CG2811, Putative gamma-glutamylcyclotransferase CG2811, Drosophila melanogaster [Q9W0Y2]

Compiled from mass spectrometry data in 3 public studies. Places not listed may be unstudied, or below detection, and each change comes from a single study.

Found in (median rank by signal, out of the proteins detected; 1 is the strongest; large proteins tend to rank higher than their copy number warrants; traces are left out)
• midgut | no. 1300 of 2400 (1 study)
• prepupa | no. 2400 of 6900 (1 study)
• preblastoderm embryo extract | no. 1400 of 2500 (1 study)